Drosophila melanogaster Cpsf73, Cleavage and polyadenylation specificity factor 73

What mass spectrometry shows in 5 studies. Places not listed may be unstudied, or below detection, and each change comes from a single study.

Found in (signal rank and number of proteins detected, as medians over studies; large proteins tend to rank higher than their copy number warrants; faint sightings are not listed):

- preblastoderm embryo extract: rank 920 of 2500 (1 study)
- embryo: rank 900 of 1600 (1 study)
- S2R+ cells: rank 2000 of 4200 (1 study)
- larva: rank 3100 of 5000 (1 study)
- prepupa: rank 3800 of 6900 (1 study)

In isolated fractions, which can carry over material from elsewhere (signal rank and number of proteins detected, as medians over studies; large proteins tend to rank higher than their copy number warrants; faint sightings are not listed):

- embryo, nucleus: rank 790 of 3600 (1 study)